KLK8 (Kallikrein-8) in Homo sapiens [O60259]

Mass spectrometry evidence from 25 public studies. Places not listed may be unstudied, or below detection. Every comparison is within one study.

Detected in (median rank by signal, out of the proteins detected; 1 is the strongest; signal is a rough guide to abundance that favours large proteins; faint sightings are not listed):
* sweat  no. 120 of 920 (2 studies, 120 to 130)
* stratum corneum  no. 330 of 3500 (1 study)
* skin epidermis  no. 140 of 240 (1 study)
* skin organoid epidermis  no. 1100 of 7100 (1 study)
* saliva  no. 550 of 820 (2 studies, 500 to 610)
* uterine fluid  no. 980 of 2400 (1 study)
* epidermis  no. 850 of 1400 (2 studies, 550 to 1100)
* head and neck squamous cell carcinoma tumor  no. 2200 of 9200 (1 study)
* skin  no. 1500 of 3700 (3 studies, 100 to 2000)
* bronchial epithelial cells (Homo sapiens with Severe acute respiratory syndrome-related coronavirus)  no. 1900 of 5400 (1 study)
* bronchial epithelial cells  no. 2600 of 5500 (1 study)
* organotypic epidermis  no. 3100 of 6700 (1 study)
* bronchial epithelial cells (Homo sapiens with Severe acute respiratory syndrome coronavirus 2)  no. 2900 of 5400 (1 study)
* esophagus  no. 3300 of 6000 (1 study)
* MCF10A cells  no. 3600 of 6300 (1 study)

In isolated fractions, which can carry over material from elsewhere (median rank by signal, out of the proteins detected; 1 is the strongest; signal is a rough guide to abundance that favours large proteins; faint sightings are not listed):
* HaCaT cells, culture medium  no. 200 of 1300 (1 study)

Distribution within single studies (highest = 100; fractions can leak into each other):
* HCC1954 cells 100, HCC1937 cells 65, HCC1187 cells 46, SK-BR-3 cells 31, down to MCF7 cells 24
* NCI-H1437 cells culture medium 100

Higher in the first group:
* CD44 siRNA knockdown vs control — human BT-20 breast cancer cells — 1.4-fold (n=3)
* microsatellite stable colorectal cancer vs healthy colon — newly synthesized secreted proteins in culture medium of patient-derived colon organoids — 110-fold (n=3)
* day 17 of differentiation vs day 0 — human induced pluripotent stem cells differentiated into keratinocytes in culture — quantified only in Day 17 (n=5)
* Sjögren's disease vs healthy controls — saliva of adult women — 2.9-fold (n=19)
* abrocitinib 4 weeks vs before treatment, lesional skin — skin tape strips from adults with moderate-to-severe atopic dermatitis, abrocitinib arm — 2.9-fold (n=11)